Probable aldo-keto reductase 2 (Os04g0338000) in Oryza sativa

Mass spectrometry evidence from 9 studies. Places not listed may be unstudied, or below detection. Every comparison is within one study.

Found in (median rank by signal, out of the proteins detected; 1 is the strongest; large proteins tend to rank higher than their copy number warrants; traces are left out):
leaf | #450 of 6800 (6 studies, 280 to 950)
shoot (Oryza sativa with Rhizoctonia solani) | #420 of 4300 (1 study)
shoot | #440 of 4300 (1 study)
leaf (Oryza sativa with Magnaporthe oryzae) | #420 of 2300 (1 study)
seedling | #570 of 4200 (1 study)
seed | #1300 of 6000 (1 study)
cultured cells | #1200 of 1900 (1 study)

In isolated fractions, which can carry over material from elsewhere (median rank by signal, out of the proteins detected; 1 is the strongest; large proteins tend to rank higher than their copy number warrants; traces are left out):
shoot, extracellular vesicles | #520 of 3900 (1 study)
shoot, extracellular vesicles (Oryza sativa with Rhizoctonia solani) | #510 of 3300 (1 study)

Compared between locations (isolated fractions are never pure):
Oryza sativa | seed vs leaf | 2.8x lower (n=3)